# Rattus norvegicus Ugp2 UTP--glucose-1-phosphate uridylyltransferase

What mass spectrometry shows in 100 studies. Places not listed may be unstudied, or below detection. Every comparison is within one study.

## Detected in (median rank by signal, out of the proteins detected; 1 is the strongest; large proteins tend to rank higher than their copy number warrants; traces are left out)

skeletal muscle | rank 170 of 3400 (1 study)
left ventricle | rank 250 of 5400 (1 study)
right ventricle | rank 270 of 5300 (1 study)
liver | rank 240 of 3500 (9 studies, middle half 120 to 270)
cerebellar white matter | rank 300 of 4900 (1 study)
left atrium | rank 360 of 5600 (1 study)
right atrium | rank 380 of 5700 (1 study)
cerebellum molecular layer | rank 380 of 5100 (1 study)
NR8383 cells | rank 420 of 6000 (1 study)
RCS cells | rank 320 of 3400 (1 study)
Sertoli cells | rank 370 of 4400 (1 study)
plantaris muscle | rank 190 of 1100 (1 study)
neurointermediate lobe of pituitary | rank 520 of 7400 (2 studies, 300 to 730)
heart | rank 380 of 3200 (10 studies, middle half 320 to 440)
primitive heart tube | rank 580 of 7100 (1 study)
primary hepatocytes | rank 330 of 2200 (1 study)
tibialis anterior muscle | rank 180 of 640 (1 study)
trigeminal ganglion | rank 510 of 4800 (1 study)
heart left ventricle | rank 440 of 3300 (5 studies, 140 to 560)
medial prefrontal cortex | rank 540 of 4500 (1 study)
spermatids | rank 540 of 4200 (1 study)
frontal cortex | rank 700 of 5800 (2 studies, 650 to 740)
INS-1E cells | rank 730 of 6300 (2 studies, 580 to 890)
PC12 cells | rank 570 of 3700 (2 studies, 450 to 690)
spermatocytes | rank 630 of 4300 (1 study)
kidney | rank 770 of 6200 (4 studies, 550 to 890)
cardiomyocyte-neuron co-culture | rank 490 of 2500 (1 study)
liver microtissues | rank 290 of 880 (1 study)
nucleus accumbens | rank 780 of 5900 (2 studies, 670 to 890)
cardiomyocytes | rank 660 of 4000 (3 studies, 650 to 1500)
cochlea | rank 480 of 2000 (1 study)
heart primordium | rank 910 of 7200 (1 study)
spinal cord | rank 880 of 6700 (2 studies, 640 to 1100)
hippocampus | rank 700 of 4200 (10 studies, middle half 610 to 1000)
brain | rank 620 of 3300 (5 studies, 540 to 950)
lung | rank 970 of 7600 (2 studies, 900 to 1000)
testis | rank 770 of 4400 (2 studies, 710 to 830)
cardiac fibroblasts | rank 640 of 2800 (1 study)
thymus | rank 780 of 3800 (1 study)
neocortex | rank 740 of 3300 (1 study)
visual cortex | rank 590 of 1900 (1 study)
medial amygdala | rank 920 of 4500 (1 study)
cultured neuronal cells | rank 1100 of 6300 (1 study)
bronchoalveolar lavage fluid | rank 330 of 470 (1 study)
oligodendrocyte precursor cells | rank 900 of 3400 (1 study)
kidney tubules | rank 1200 of 5900 (1 study)
bone marrow mesenchymal stromal cells | rank 1400 of 7300 (1 study)
cortical neurons | rank 950 of 3300 (2 studies, 750 to 1200)
prostate | rank 1000 of 3900 (1 study)
spinal dorsal horn | rank 710 of 1700 (1 study)
urine | rank 820 of 1900 (1 study)
colon | rank 810 of 1800 (1 study)
glomerulus | rank 1500 of 6200 (1 study)
ovary | rank 970 of 2400 (1 study)
submandibular gland | rank 1400 of 4700 (1 study)
ependymal cells | rank 690 of 1100 (1 study)
INS-1 cells | rank 1500 of 5000 (1 study)
astrocytes | rank 1300 of 3700 (1 study)
biotube graft | rank 880 of 1600 (1 study)
atrial cardiomyocytes | rank 1600 of 4400 (1 study)
cerebral cortex | rank 1600 of 3900 (1 study)
R28 cells | rank 1600 of 4200 (1 study)

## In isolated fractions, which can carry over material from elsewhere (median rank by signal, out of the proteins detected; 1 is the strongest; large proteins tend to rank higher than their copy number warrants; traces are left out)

INS-1E cells, cytoplasm | rank 420 of 6800 (1 study)
primary hepatocytes, culture medium | rank 160 of 720 (1 study)
liver, microsomes | rank 440 of 5400 (1 study)
right ventricle, mitochondria | rank 310 of 2500 (1 study)
hippocampus, synaptoneurosomes | rank 430 of 3800 (1 study)
L6 myoblasts, membranes | rank 680 of 6200 (1 study)
brain, synaptic vesicles | rank 520 of 3200 (1 study)
juxtamedullary renal cortex, depleted of abundant proteins | rank 350 of 1500 (1 study)
frontal cortex, synaptosomes | rank 810 of 6700 (1 study)
outer renal cortex, depleted of abundant proteins | rank 400 of 1500 (1 study)
hippocampus, synaptosomes | rank 590 of 2100 (1 study)
cultured neuronal cells, culture medium | rank 730 of 2900 (1 study)

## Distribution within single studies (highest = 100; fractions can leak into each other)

left ventricle 100, right ventricle 88, left atrium 50, right atrium 48
skeletal muscle 100, kidney 22, testis 14, lung 13
liver 100, brain 18, kidney 18, testis 14
microvascular fragment spheroids 100, angiotumoroids 90, tumor cell spheroids 49
fractions of INS-1E cells: cytoplasm 100, whole 34, nucleus 1, membranes 1

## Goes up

angiotumoroid (tumor cells plus microvascular fragments) vs tumor cell spheroid [angiotumoroids of primary rat breast tumor cells co-cultured with adipose-derived microvascular fragments in low-attachment culture vs spheroids of primary rat breast tumor cells grown in low-attachment culture]: 1.7x (n=4)
low-dose disulfiram vs control diet [liver of adult male Sprague-Dawley rats fed a standard diet]: 1.6x (n=8)
dexamethasone vs untreated, both at 24 h [primary liver sinusoidal endothelial cells from male Sprague Dawley rats, cultured on collagen]: 1.5x (n=3)
dexamethasone plus IL-1β vs IL-1β alone, at 24 h [primary liver sinusoidal endothelial cells from male Sprague Dawley rats, cultured on collagen]: 1.5x (n=3)

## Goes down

myocardial infarction vs sham operation, 15 days after operation [heart tissue of rats]: 1.6x (n=3)
15 days vs day of myocardial infarction, untreated [heart tissue of rats]: 1.7x (n=3)
pork protein diet vs casein diet [liver of male Sprague-Dawley rats]: 2.7x (n=10)

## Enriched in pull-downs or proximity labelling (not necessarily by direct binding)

biotinylated (+H2O2) vs non-activated (-H2O2) Cavβ2b-APEX2 pull-down [streptavidin pull-downs from adult rat cardiomyocytes expressing Cavβ2b-V5-APEX2, treated with biotin-phenol]: quantified only in with H2O2 (n=3)

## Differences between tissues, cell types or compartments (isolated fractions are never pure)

synaptic vesicle fraction vs synaptosome fraction [Rattus norvegicus brain]: 4.7x lower (n=3)
brain vs liver [Rattus norvegicus]: 5.3x lower (n=3)
cytoplasm vs total lysate [Rattus norvegicus INS-1E cells]: 2.3x higher (n=3)
membrane fraction vs total lysate [Rattus norvegicus INS-1E cells]: 48x lower (n=3)
nucleus vs total lysate [Rattus norvegicus INS-1E cells]: 27x lower (n=3)
kidney vs liver [Rattus norvegicus]: 5.7x lower (n=3)
left atrium vs left ventricle [heart tissue of rats]: 2x lower (n=3)
lung vs kidney [Rattus norvegicus]: 1.9x lower (n=4)
right atrium vs right ventricle [heart tissue of rats]: 1.8x lower (n=3)
leg muscle vs kidney [Rattus norvegicus]: 5x higher (n=4)
testis vs kidney [Rattus norvegicus]: 1.5x lower (n=4)
testis vs liver [Rattus norvegicus]: 7.1x lower (n=3)